Title: Brugia malayi Bm14109 (Bm14109) [A0A4E9FEZ1]

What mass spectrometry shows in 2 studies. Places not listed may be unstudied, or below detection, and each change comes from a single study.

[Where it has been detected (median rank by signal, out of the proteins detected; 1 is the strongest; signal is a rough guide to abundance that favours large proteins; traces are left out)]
  adult female worm (Brugia malayi with Wolbachia endosymbiont of Brugia malayi) — rank 9 of 670 (1 study)
  adult male worm (Brugia malayi with Wolbachia endosymbiont of Brugia malayi) — rank 37 of 700 (1 study)

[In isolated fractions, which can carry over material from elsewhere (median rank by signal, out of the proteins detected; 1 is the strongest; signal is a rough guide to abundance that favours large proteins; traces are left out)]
  adult female worm, membranes (Brugia malayi with Wolbachia endosymbiont of Brugia malayi) — rank 77 of 630 (1 study)
  adult worm surface, surface-released proteins (Brugia malayi with Wolbachia endosymbiont of Brugia malayi) — rank 65 of 280 (1 study)